Sus scrofa TIMM23B, Mitochondrial import inner membrane translocase subunit TIM23

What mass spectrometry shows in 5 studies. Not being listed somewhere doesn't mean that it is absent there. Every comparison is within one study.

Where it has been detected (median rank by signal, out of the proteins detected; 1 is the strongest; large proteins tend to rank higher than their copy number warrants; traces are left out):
* anterior pituitary cells — #1300 of 6400 (1 study)
* granulosa cells — #1700 of 3100 (1 study)
* longissimus dorsi muscle — #2200 of 5100 (1 study)
* pancreatic ductal organoids — #3600 of 8300 (1 study)
* pancreas — #4600 of 6900 (1 study)

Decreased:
* 6 months vs 0 months old, large-body Lijiang pigs — longissimus dorsi muscle of large-body Lijiang pigs — 2.2x (n=3)
* 6 months vs 0 months old, small-body Lijiang pigs — longissimus dorsi muscle of small-body Lijiang pigs — 2.8x (n=3)